Bos taurus Glutaredoxin-3 (GLRX3)

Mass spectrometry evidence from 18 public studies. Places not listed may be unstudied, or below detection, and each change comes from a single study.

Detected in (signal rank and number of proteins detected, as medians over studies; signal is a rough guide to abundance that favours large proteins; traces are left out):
  myoblasts — rank 610 of 4800 (1 study)
  testis — rank 640 of 4400 (1 study)
  rumen epithelium — rank 570 of 3000 (1 study)
  granulosa cells — rank 750 of 4100 (1 study)
  MDBK cells (Bos taurus with Caprine alphaherpesvirus 1) — rank 700 of 3100 (1 study)
  MDBK cells — rank 710 of 3100 (1 study)
  corpus luteum — rank 530 of 1700 (1 study)
  submandibular gland — rank 830 of 3100 (1 study)
  kidney — rank 1200 of 5200 (1 study)
  endometrial epithelial cells — rank 710 of 1700 (1 study)
  arcuate nucleus — rank 1300 of 4300 (1 study)
  vitreous humor — rank 700 of 1200 (1 study)
  anterior pituitary — rank 1400 of 3800 (1 study)
  blastocyst — rank 1200 of 2300 (1 study)
  peripheral blood lymphocytes — rank 1200 of 1900 (1 study)
  cumulus cells — rank 1300 of 2100 (1 study)

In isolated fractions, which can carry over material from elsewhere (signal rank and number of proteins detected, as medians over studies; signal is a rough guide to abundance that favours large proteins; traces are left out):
  lens cortex, insoluble fraction — rank 250 of 1200 (1 study)
  lens cortex, soluble fraction — rank 210 of 710 (1 study)
  uterine fluid, extracellular vesicles — rank 580 of 2100 (1 study)

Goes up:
  small extracellular vesicles isolated by ultracentrifugation from foetal bovine serum; heat inactivation after EV depletion vs no heat inactivation: 1.9-fold (n=3)